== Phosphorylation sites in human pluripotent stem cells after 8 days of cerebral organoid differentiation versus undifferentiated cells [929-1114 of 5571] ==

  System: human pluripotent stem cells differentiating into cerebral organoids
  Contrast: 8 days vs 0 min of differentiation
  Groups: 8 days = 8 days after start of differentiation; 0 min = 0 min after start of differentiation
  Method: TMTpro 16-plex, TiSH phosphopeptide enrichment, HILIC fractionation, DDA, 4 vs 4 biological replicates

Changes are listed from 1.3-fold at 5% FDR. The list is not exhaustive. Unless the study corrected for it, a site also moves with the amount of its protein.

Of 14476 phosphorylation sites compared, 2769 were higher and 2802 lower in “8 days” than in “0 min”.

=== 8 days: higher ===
  HP1BP3 T51 – Heterochromatin protein 1-binding protein 3 [Q5SSJ5] | 2.7-fold
  LMNB1 S375 – Lamin-B1 [P20700] | 2.7-fold
  MAP1A S1654 – Microtubule-associated protein 1A [P78559] | 2.7-fold
  MAP1B S831 – Microtubule-associated protein 1B [P46821] | 2.7-fold
  SHROOM3 S439 – Protein Shroom3 [Q8TF72] | 2.7-fold
  CTNND2 S1076 – Catenin delta-2 [Q9UQB3] | 2.7-fold
  BABAM1 S29 – BRISC and BRCA1-A complex member 1 [Q9NWV8] | 2.7-fold
  GTF2F1 S433 – General transcription factor IIF subunit 1 [P35269] | 2.7-fold
  H1-5 S105 – Histone H1.5 [P16401] | 2.7-fold
  SMARCC2 S347 – SWI/SNF complex subunit SMARCC2 [Q8TAQ2] | 2.7-fold
  ZFP91-CNTF S103 – E3 ubiquitin-protein ligase ZFP91 [A0A0A6YYC7] | 2.7-fold
  GNAS S352 – Guanine nucleotide-binding protein G(s) subunit alpha isoforms short [P63092] | 2.7-fold
  PHF6 S203 – PHD finger protein 6 [Q8IWS0] | 2.7-fold
  PPP1R18 S368 – Phostensin [Q6NYC8] | 2.7-fold
  NEBL S949 – Nebulette [O76041] | 2.7-fold
  EIF2AK3 S715 – Eukaryotic translation initiation factor 2-alpha kinase 3 [Q9NZJ5] | 2.7-fold
  IQSEC1 S512 – IQ motif and SEC7 domain-containing protein 1 [Q6DN90] | 2.7-fold
  EFNB1 S281 – Ephrin-B1 [P98172] | 2.7-fold
  MAP1B S1076 – Microtubule-associated protein 1B [P46821] | 2.7-fold
  PRDM2 S643 – PR domain zinc finger protein 2 [Q13029] | 2.7-fold
  BCAR3 S375 – Breast cancer anti-estrogen resistance protein 3 [O75815] | 2.7-fold
  CENPV S51 – Centromere protein V [Q7Z7K6] | 2.7-fold
  ZBTB5 S371 – Zinc finger and BTB domain-containing protein 5 [O15062] | 2.7-fold
  OSBPL11 S189 – Oxysterol-binding protein-related protein 11 [Q9BXB4] | 2.6-fold
  ERBIN S1182 – Erbin [Q96RT1] | 2.6-fold
  CADPS S29 – Calcium-dependent secretion activator 1 [Q9ULU8] | 2.6-fold
  GORASP2 S432 – Golgi reassembly-stacking protein 2 [Q9H8Y8] | 2.6-fold
  CADPS S91 – Calcium-dependent secretion activator 1 [Q9ULU8] | 2.6-fold
  ABL2 S655 – Tyrosine-protein kinase ABL2 [P42684] | 2.6-fold
  IGF1R S1339 – Tyrosine-protein kinase receptor [P08069] | 2.6-fold
  KBTBD11 S314 – Kelch repeat and BTB domain-containing protein 11 [O94819] | 2.6-fold
  MAP1A S1326 – Microtubule-associated protein 1A [P78559] | 2.6-fold
  ZC3H6 S1158 – Zinc finger CCCH domain-containing protein 6 [P61129] | 2.6-fold
  DCLK1 S310 – Serine/threonine-protein kinase DCLK1 [O15075] | 2.6-fold
  KDM3A S447 – Lysine-specific demethylase 3A [Q9Y4C1] | 2.6-fold
  HELZ2 S1253 – 3'-5' exoribonuclease HELZ2 [Q9BYK8] | 2.6-fold
  SVIL T240 – Supervillin [O95425] | 2.6-fold
  EFS S298 – Embryonal Fyn-associated substrate [O43281] | 2.6-fold
  MAP1B S1389 – Microtubule-associated protein 1B [P46821] | 2.6-fold
  MAP7D1 S112 – MAP7 domain-containing protein 1 [Q3KQU3] | 2.6-fold
  ZNF148 T305 – Zinc finger protein 148 [Q9UQR1] | 2.6-fold
  VCL S721 – Vinculin [P18206] | 2.6-fold
  NES S1175 – Nestin [P48681] | 2.6-fold
  CAP2 S309 – Adenylyl cyclase-associated protein 2 [P40123] | 2.6-fold
  ELAVL2 S221 – ELAV-like protein [Q12926] | 2.6-fold
  DST S3968 – Dystonin [Q03001] | 2.6-fold
  GAS2L1 S479 – GAS2-like protein 1 [Q99501] | 2.6-fold
  ZNF516 S16 – Zinc finger protein 516 [Q92618] | 2.6-fold
  NISCH T1282 – Nischarin [Q9Y2I1] | 2.6-fold
  DENND4A S1587 – C-myc promoter-binding protein [Q7Z401] | 2.6-fold
  MAP1B S891 – Microtubule-associated protein 1B [P46821] | 2.6-fold
  CUL4A S10 – Cullin-4A [Q13619] | 2.6-fold
  BCL2L13 S444 – Bcl-2-like protein 13 [Q9BXK5] | 2.6-fold
  MAPKAP1 S510 – Target of rapamycin complex 2 subunit MAPKAP1 [Q9BPZ7] | 2.6-fold
  PPP1R18 S195 – Phostensin [Q6NYC8] | 2.6-fold
  PDCD4 S457 – Programmed cell death protein 4 [Q53EL6] | 2.6-fold
  MAP1B S1779 – Microtubule-associated protein 1B [P46821] | 2.6-fold
  SCARF2 S718 – Scavenger receptor class F member 2 [Q96GP6] | 2.6-fold
  RABGEF1 S132 – Rab5 GDP/GTP exchange factor [Q9UJ41] | 2.5-fold
  C22orf15 S138 – Uncharacterized protein C22orf15 [Q8WYQ4] | 2.5-fold
  FOXK1 S223 – Forkhead box protein K1 [P85037] | 2.5-fold
  PTMS S5 – Parathymosin [P20962] | 2.5-fold
  PHC3 S263 – Polyhomeotic-like protein 3 [Q8NDX5] | 2.5-fold
  MAP1B S992 – Microtubule-associated protein 1B [P46821] | 2.5-fold
  FAM171B S779 – Protein FAM171B [Q6P995] | 2.5-fold
  PRKAA1 T490 – 5'-AMP-activated protein kinase catalytic subunit alpha-1 [Q13131] | 2.5-fold
  TOP2B S1400 – DNA topoisomerase 2-beta [Q02880] | 2.5-fold
  NAV1 S528 – Neuron navigator 1 [Q8NEY1] | 2.5-fold
  FNDC3A S203 – Fibronectin type-III domain-containing protein 3A [Q9Y2H6] | 2.5-fold
  FOXP4 S554 – Forkhead box protein P4 [Q8IVH2] | 2.5-fold
  BASP1 T36 – Brain acid soluble protein 1 [P80723] | 2.5-fold
  NAV1 S695 – Neuron navigator 1 [Q8NEY1] | 2.5-fold
  CHD7 T2227 – Chromodomain-helicase-DNA-binding protein 7 [Q9P2D1] | 2.5-fold
  ADNP S904 – Activity-dependent neuroprotector homeobox protein [Q9H2P0] | 2.5-fold
  MAP1B S1400 – Microtubule-associated protein 1B [P46821] | 2.5-fold
  ZNF385A S160 – Zinc finger protein 385A [Q96PM9] | 2.5-fold
  CCDC88A S1820 – Girdin [Q3V6T2] | 2.5-fold
  TENM3 S43 – Teneurin-3 [Q9P273] | 2.5-fold
  LMNA T3 – Prelamin-A/C [P02545] | 2.5-fold
  CDH11 S714 – Cadherin-11 [P55287] | 2.5-fold
  SVIL S707 – Supervillin [O95425] | 2.5-fold
  CHD7 T2551 – Chromodomain-helicase-DNA-binding protein 7 [Q9P2D1] | 2.5-fold
  ABR S72 – Active breakpoint cluster region-related protein [Q12979] | 2.5-fold
  CTNNA1 S655 – Catenin alpha-1 [P35221] | 2.5-fold
  LUZP1 T958 – Leucine zipper protein 1 [Q86V48] | 2.5-fold
  MARK2 S398 – Serine/threonine-protein kinase MARK2 [Q7KZI7] | 2.5-fold
  PHF2 T541 – Lysine-specific demethylase PHF2 [O75151] | 2.5-fold
  ZNF385A S162 – Zinc finger protein 385A [Q96PM9] | 2.5-fold
  ZKSCAN8 S12 – Zinc finger protein with KRAB and SCAN domains 8 [Q15776] | 2.5-fold
  LRP2 S4618 – Low-density lipoprotein receptor-related protein 2 [P98164] | 2.5-fold
  ATP2B1 S1155 – Plasma membrane calcium-transporting ATPase 1 [P20020] | 2.5-fold
  MAP1A S644 – Microtubule-associated protein 1A [P78559] | 2.5-fold
  ZBTB37 S328 – Zinc finger and BTB domain-containing protein 37 [Q5TC79] | 2.5-fold

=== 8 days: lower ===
  BCOR S367 – BCL-6 corepressor [Q6W2J9] | 2.2-fold
  RAD18 S158 – E3 ubiquitin-protein ligase RAD18 [Q9NS91] | 2.2-fold
  NCL T69 – Nucleolin [P19338] | 2.2-fold
  MAP4 S643 – Microtubule-associated protein [P27816] | 2.2-fold
  RIF1 S1876 – Telomere-associated protein RIF1 [Q5UIP0] | 2.2-fold
  PWWP2A S525 – PWWP domain-containing protein 2A [Q96N64] | 2.2-fold
  CDKL5 S407 – Cyclin-dependent kinase-like 5 [O76039] | 2.2-fold
  L1RE1 S18 – LINE-1 retrotransposable element ORF1 protein [Q9UN81] | 2.2-fold
  CHCHD3 S40 – MICOS complex subunit MIC19 [Q9NX63] | 2.2-fold
  SH2D3A S201 – SH2 domain-containing protein 3A [Q9BRG2] | 2.2-fold
  PCNP S48 – PEST proteolytic signal-containing nuclear protein [Q8WW12] | 2.2-fold
  RANBP2 T2610 – E3 SUMO-protein ligase RanBP2 [P49792] | 2.2-fold
  PPP1R13L S268 – RelA-associated inhibitor [Q8WUF5] | 2.2-fold
  LMO7 S1510 – LIM domain only protein 7 [Q8WWI1] | 2.2-fold
  ENAH S508 – Protein enabled homolog [Q8N8S7] | 2.2-fold
  KPNA2 S24 – Importin subunit alpha-1 [P52292] | 2.2-fold
  HIST3H2A S123 – Histone H2A type 3 [A0A0U1RR32] | 2.2-fold
  ZNF687 T432 – Zinc finger protein 687 [Q8N1G0] | 2.2-fold
  IRX1 S241 – Iroquois-class homeodomain protein IRX-1 [P78414] | 2.2-fold
  RIF1 S1166 – Telomere-associated protein RIF1 [Q5UIP0] | 2.2-fold
  PLCB3 S480 – 1-phosphatidylinositol 4,5-bisphosphate phosphodiesterase beta-3 [Q01970] | 2.2-fold
  SON S2013 – Protein SON [P18583] | 2.2-fold
  PCDH1 S949 – Protocadherin-1 [Q08174] | 2.2-fold
  SALL4 S852 – Sal-like protein 4 [Q9UJQ4] | 2.2-fold
  UTP14A S453 – U3 small nucleolar RNA-associated protein 14 homolog A [Q9BVJ6] | 2.2-fold
  MCM4 T23 – DNA replication licensing factor MCM4 [P33991] | 2.2-fold
  MAP7 S315 – Ensconsin [Q14244] | 2.2-fold
  MARK1 T215 – Serine/threonine-protein kinase MARK1 [Q9P0L2] | 2.2-fold
  MCM4 S120 – DNA replication licensing factor MCM4 [P33991] | 2.2-fold
  ZNF217 S848 – Zinc finger protein 217 [O75362] | 2.2-fold
  JPH1 S475 – Junctophilin-1 [Q9HDC5] | 2.2-fold
  PPM1J S33 – Protein phosphatase 1J [Q5JR12] | 2.2-fold
  ZNF532 S370 – Zinc finger protein 532 [Q9HCE3] | 2.2-fold
  LDB2 S263 – LIM domain-binding protein 2 [O43679] | 2.2-fold
  SHANK2 S727 – SH3 and multiple ankyrin repeat domains protein 2 [H7C1X5] | 2.2-fold
  GPRC5B S354 – G-protein coupled receptor family C group 5 member B [Q9NZH0] | 2.2-fold
  ZMYND8 S523 – MYND-type zinc finger-containing chromatin reader ZMYND8 [Q9ULU4] | 2.2-fold
  SORBS1 S350 – Sorbin and SH3 domain-containing protein 1 [Q9BX66] | 2.1-fold
  SH2D3A T128 – SH2 domain-containing protein 3A [Q9BRG2] | 2.1-fold
  SEMA6A T734 – Semaphorin-6A [Q9H2E6] | 2.1-fold
  TAF4B S595 – Transcription initiation factor TFIID subunit 4B [Q92750] | 2.1-fold
  CRYBG1 S511 – Beta/gamma crystallin domain-containing protein 1 [Q9Y4K1] | 2.1-fold
  TMX2 S211 – Thioredoxin-related transmembrane protein 2 [Q9Y320] | 2.1-fold
  FAM83G S356 – Protein FAM83G [A6ND36] | 2.1-fold
  TJP2 S170 – Tight junction protein 2 [Q9UDY2] | 2.1-fold
  ANAPC5 S195 – Anaphase-promoting complex subunit 5 [Q9UJX4] | 2.1-fold
  RIF1 S2233 – Telomere-associated protein RIF1 [Q5UIP0] | 2.1-fold
  LCK Y192 – Tyrosine-protein kinase Lck [P06239] | 2.1-fold
  CARMIL1 S1291 – F-actin-uncapping protein LRRC16A [Q5VZK9] | 2.1-fold
  KCTD10 S28 – BTB/POZ domain-containing adapter for CUL3-mediated RhoA degradation protein 3 [Q9H3F6] | 2.1-fold
  TNKS1BP1 S1715 – 182 kDa tankyrase-1-binding protein [Q9C0C2] | 2.1-fold
  POU3F1 S326 – POU domain, class 3, transcription factor 1 [Q03052] | 2.1-fold
  TTF2 S396 – Transcription termination factor 2 [Q9UNY4] | 2.1-fold
  TNFRSF8 S444 – Tumor necrosis factor receptor superfamily member 8 [P28908] | 2.1-fold
  RSL1D1 T423 – Ribosomal L1 domain-containing protein 1 [O76021] | 2.1-fold
  NUP50 T246 – Nuclear pore complex protein Nup50 [Q9UKX7] | 2.1-fold
  KRT8 S43 – Keratin, type II cytoskeletal 8 [P05787] | 2.1-fold
  INO80E T90 – INO80 complex subunit E [Q8NBZ0] | 2.1-fold
  AUTS2 S1198 – Autism susceptibility gene 2 protein [Q8WXX7] | 2.1-fold
  C6orf132 T68 – Uncharacterized protein C6orf132 [Q5T0Z8] | 2.1-fold
  KIF20B S1573 – Kinesin-like protein KIF20B [Q96Q89] | 2.1-fold
  POLDIP3 S370 – Polymerase delta-interacting protein 3 [Q9BY77] | 2.1-fold
  AFDN T1232 – Afadin [P55196] | 2.1-fold
  SALL1 S1198 – Sal-like protein 1 [Q9NSC2] | 2.1-fold
  NCOR2 T553 – Nuclear receptor corepressor 2 [Q9Y618] | 2.1-fold
  BUB1B S384 – Mitotic checkpoint serine/threonine-protein kinase BUB1 beta [O60566] | 2.1-fold
  KIF20B S1740 – Kinesin-like protein KIF20B [Q96Q89] | 2.1-fold
  DPF2 T176 – Zinc finger protein ubi-d4 [Q92785] | 2.1-fold
  EXOSC10 T846 – Exosome complex component 10 [Q01780] | 2.1-fold
  TJP2 S415 – Tight junction protein 2 [Q9UDY2] | 2.1-fold
  ZCCHC7 S482 – Zinc finger CCHC domain-containing protein 7 [Q8N3Z6] | 2.1-fold
  FAM83G S726 – Protein FAM83G [A6ND36] | 2.1-fold
  NIFK T223 – MKI67 FHA domain-interacting nucleolar phosphoprotein [Q9BYG3] | 2.1-fold
  RANBP2 T2153 – E3 SUMO-protein ligase RanBP2 [P49792] | 2.1-fold
  ZNF649 S75 – Zinc finger protein 649 [Q9BS31] | 2.1-fold
  GTF3C4 T600 – General transcription factor 3C polypeptide 4 [Q9UKN8] | 2.1-fold
  SH3BP4 S279 – SH3 domain-binding protein 4 [Q9P0V3] | 2.1-fold
  SPEG S390 – Striated muscle preferentially expressed protein kinase [Q15772] | 2.1-fold
  ZNRF2 S151 – E3 ubiquitin-protein ligase ZNRF2 [Q8NHG8] | 2.1-fold
  TTLL6 S641 – Tubulin polyglutamylase TTLL6 [Q8N841] | 2.1-fold
  FIP1L1 T258 – Pre-mRNA 3'-end-processing factor FIP1 [Q6UN15] | 2.1-fold
  CHEK1 S280 – Serine/threonine-protein kinase Chk1 [O14757] | 2.1-fold
  SLC7A2 S455 – Cationic amino acid transporter 2 [P52569] | 2.1-fold
  RRP1 T412 – Ribosomal RNA processing protein 1 homolog A [P56182] | 2.1-fold
  OCLN T376 – Occludin [Q16625] | 2.1-fold
  TJP2 T1131 – Tight junction protein 2 [Q9UDY2] | 2.1-fold
  NPIPB9 S392 – Nuclear pore complex-interacting protein family member B9 [F8W1W9] | 2.1-fold
  RIF1 S1706 – Telomere-associated protein RIF1 [Q5UIP0] | 2.1-fold
  BAG2 S20 – BAG family molecular chaperone regulator 2 [O95816] | 2.1-fold
  PRRT3 S815 – Proline-rich transmembrane protein 3 [Q5FWE3] | 2.1-fold
  ILRUN S222 – Protein ILRUN [Q9H6K1] | 2.1-fold
  HMGA1 T39 – High mobility group protein HMG-I/HMG-Y [P17096] | 2.1-fold
  IRX1 S298 – Iroquois-class homeodomain protein IRX-1 [P78414] | 2.1-fold